Title: Proteins co-immunoprecipitated with wild-type p62 from HCMV-infected human foreskin fibroblasts, compared with an IgG control

Human foreskin fibroblasts lacking their own SQSTM1 gene were infected with a recombinant human cytomegalovirus (HCMV) that re-expresses wild-type p62, carrying the native serine at position 272. p62 (sequestosome-1) is an autophagy receptor that binds ubiquitinated cargo and links it to LC3 on autophagosomes, and it restricts HCMV replication. Its S272 site becomes more phosphorylated during infection. p62 was pulled down with a specific antibody and its partners were compared with those recovered by a non-specific IgG.

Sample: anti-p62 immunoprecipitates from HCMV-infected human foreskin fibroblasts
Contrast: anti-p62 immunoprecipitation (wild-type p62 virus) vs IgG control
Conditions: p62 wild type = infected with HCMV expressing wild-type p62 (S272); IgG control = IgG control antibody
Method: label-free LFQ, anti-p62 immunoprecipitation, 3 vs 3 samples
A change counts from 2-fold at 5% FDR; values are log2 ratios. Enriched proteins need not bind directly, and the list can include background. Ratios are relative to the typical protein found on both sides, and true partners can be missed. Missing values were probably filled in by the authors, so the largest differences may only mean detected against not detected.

Of 936 proteins tested, 3 were enriched.

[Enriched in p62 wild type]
gene name	accession	protein	log2 fold change	same direction in
SQSTM1	Q13501	Sequestosome-1	+8.2	3/3
POM121	Q96HA1	Nuclear envelope pore membrane protein POM 121	+5.1	3/3
POM121C	A8CG34	Nuclear envelope pore membrane protein POM 121C	+4.1	3/3

Besides the p62 bait itself, the clearest partners are POM121 and POM121C, transmembrane nucleoporins that anchor the nuclear pore complex to the nuclear envelope, consistent with a role for p62 in nucleocytoplasmic transport. POM121 and POM121C are close paralogs that share much of their sequence, so the signals for the two may not be fully separable.